**Cricetulus griseus Arpp19 – cAMP-regulated phosphoprotein 19**

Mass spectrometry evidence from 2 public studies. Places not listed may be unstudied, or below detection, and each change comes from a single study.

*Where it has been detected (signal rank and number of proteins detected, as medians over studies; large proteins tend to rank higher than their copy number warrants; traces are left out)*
CHO-K1 cells	#400 of 820 (2 studies, 210 to 600)

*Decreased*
day 7 vs day 3 of fed-batch cultivation [CHO-K1 cells from 2 L bioreactor fed-batch cultivations]: 1.6x (n=3)

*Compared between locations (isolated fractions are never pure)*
small extracellular vesicles vs soluble host cell protein, late death phase [Cricetulus griseus CHO-K1 cells]: quantified only in HCP late death (n=2)